Title: Reticulon (B7Z8W8), Homo sapiens

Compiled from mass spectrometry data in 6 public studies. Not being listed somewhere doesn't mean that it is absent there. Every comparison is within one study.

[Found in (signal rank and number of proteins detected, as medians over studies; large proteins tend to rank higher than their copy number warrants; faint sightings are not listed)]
• liver microtissues | rank 460 of 1300 (1 study)
• coronary artery smooth muscle cells | rank 960 of 3600 (2 studies, 680 to 1200)
• neutrophils | rank 1600 of 2500 (1 study)
• T2 cells | rank 2300 of 4700 (1 study)
• craniopharyngioma | rank 3000 of 5300 (1 study)